Title: Probable eukaryotic translation initiation factor 5-2 (At1g77840) in Arabidopsis thaliana

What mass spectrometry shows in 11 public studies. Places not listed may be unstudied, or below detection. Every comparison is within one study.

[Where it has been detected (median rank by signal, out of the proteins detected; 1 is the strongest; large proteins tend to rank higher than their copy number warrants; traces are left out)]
  root; no. 1800 of 6600 (3 studies, 960 to 2500)
  whole plant; no. 3600 of 8400 (2 studies)
  seedling; no. 3100 of 6100 (4 studies, 2400 to 4300)
  cell suspension culture; no. 2900 of 4800 (1 study)

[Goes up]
  shoots of 14-day-old Arabidopsis thaliana seedlings grown on MS Gelzan plates; proUBQ10::sfGFP-MfnG (OMY-producing) vs wild type: 1.7-fold (n=3)

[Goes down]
  whole seedlings of Arabidopsis thaliana Col-0 grown 3 days in the dark; 24 h white light vs 0 h (etiolated): 1.8-fold (n=3)
  whole seedlings of Arabidopsis thaliana Col-0 grown 3 days in the dark; 48 h white light vs 0 h (etiolated): 3.3-fold (n=3)
  whole seedlings of Arabidopsis thaliana Col-0 grown 3 days in the dark; 72 h white light vs 0 h (etiolated): 3.9-fold (n=3)
  whole seedlings of Arabidopsis thaliana Col-0 grown 3 days in the dark; 96 h white light vs 0 h (etiolated): 4.8-fold (n=3)
  Arabidopsis thaliana plants; nitrogen starvation vs control with nitrogen, in atg7 knockout: 2-fold (n=4)

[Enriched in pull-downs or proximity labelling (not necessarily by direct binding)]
  streptavidin pull-downs from 7-day-old Arabidopsis thaliana seedlings expressing TurboID-Venus-ROP6 vs streptavidin pull-downs from 7-day-old Arabidopsis thaliana seedlings expressing TurboID-YFP; TurboID-ROP6 pull-down vs TurboID-YFP alone, both mock-treated: 4.4-fold (n=3)